== Bacteroides thetaiotaomicron Putative tolQ-type transport protein (BT_0285) ==

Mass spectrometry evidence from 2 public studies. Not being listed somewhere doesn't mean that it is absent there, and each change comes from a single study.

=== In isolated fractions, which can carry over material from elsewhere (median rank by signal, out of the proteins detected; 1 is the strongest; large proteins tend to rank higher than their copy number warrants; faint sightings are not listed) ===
- cultured cells, membranes; #820 of 3200 (1 study)

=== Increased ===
- whole cells of Bacteroides thetaiotaomicron VPI-5482; rokA (glucokinase) deletion vs wild type: 1.7x (n=5)
- whole cells of Bacteroides thetaiotaomicron VPI-5482; rokA deletion in ppGpp0 background vs ppGpp0 alone: 2.4x (n=6)